# Pepck1 – Phosphoenolpyruvate carboxykinase [GTP] in Drosophila melanogaster

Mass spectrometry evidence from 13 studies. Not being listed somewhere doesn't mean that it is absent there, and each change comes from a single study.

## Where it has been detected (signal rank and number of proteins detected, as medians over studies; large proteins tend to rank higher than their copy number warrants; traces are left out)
  flight muscle — rank 520 of 2200 (1 study)
  larva — rank 820 of 5100 (2 studies, 480 to 1200)
  midgut — rank 450 of 1400 (1 study)
  whole body — rank 940 of 4300 (2 studies, 680 to 1200)
  S2R+ cells — rank 1100 of 4200 (1 study)
  head — rank 1200 of 4600 (4 studies, 440 to 1800)
  prepupa — rank 1700 of 6900 (1 study)

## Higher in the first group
  POLγ exonuclease-deficient mtDNA mutator vs tamas wild-type control — fat body of third instar Drosophila melanogaster larvae — 7.5-fold (n=4)
  P. entomophila infection (6 h) vs uninfected — dissected guts of adult male Drosophila melanogaster — quantified only in male 6 h infected (n=5)
  P. entomophila infection (16 h) vs uninfected — dissected guts of adult male Drosophila melanogaster — quantified only in male 16 h infected (n=5)
  Lsp2 knockdown vs control — Drosophila melanogaster prepupae — 19-fold (n=6)

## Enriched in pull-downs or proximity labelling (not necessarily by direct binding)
  cytosolic V5-TurboID vs lacZ without TurboID — NeutrAvidin pull-downs of biotinylated proteins from fat body of Drosophila melanogaster larvae 6 h after wing imaginal disc ablation — 12-fold (n=3)
  cytosolic V5-TurboID vs lacZ without TurboID — NeutrAvidin pull-downs of biotinylated proteins from fat body of Drosophila melanogaster larvae 0 h after wing imaginal disc ablation — 13-fold (n=3)
  cytosolic V5-TurboID vs lacZ without TurboID — NeutrAvidin pull-downs of biotinylated proteins from fat body of non-ablated Drosophila melanogaster larvae, sampled at the 0 h time point — 40-fold (n=3)
  MIM-Emerald pull-down vs yw control pull-down — anti-GFP pull-downs from salivary glands of third instar Drosophila melanogaster larvae — 5.3-fold (n=4)